## Serpinb8, Serpin B12, Rattus norvegicus

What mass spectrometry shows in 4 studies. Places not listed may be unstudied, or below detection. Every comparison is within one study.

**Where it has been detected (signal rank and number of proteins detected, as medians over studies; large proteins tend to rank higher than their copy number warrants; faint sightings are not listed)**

• PC12 cells — no. 2200 of 3900 (1 study)
• RCS cells — no. 2100 of 3400 (1 study)
• submandibular gland — no. 3000 of 4700 (1 study)

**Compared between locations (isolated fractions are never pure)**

• femoral bone tissue of rats; defect callus with scaffold vs contralateral bone, diabetic rats, 21 days: 1.9-fold higher (n=4)